**PF3D7_0705700 (40S ribosomal protein S29, putative), Plasmodium falciparum**

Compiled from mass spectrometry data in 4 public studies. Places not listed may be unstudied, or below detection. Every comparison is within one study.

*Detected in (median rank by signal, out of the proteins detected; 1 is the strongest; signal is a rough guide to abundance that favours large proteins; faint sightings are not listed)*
- asexual blood stage (Plasmodium falciparum with Homo sapiens); rank 320 of 5900 (1 study)
- gametocytes; rank 350 of 4300 (1 study)
- cultured cells (Plasmodium falciparum with Homo sapiens); rank 680 of 2500 (1 study)
- cultured cells; rank 1100 of 3800 (2 studies, 560 to 1700)

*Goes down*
- GD1 knockout vs wild type, day 5 — Plasmodium falciparum gametocytes in cultured human red blood cells — 1.6x (n=5)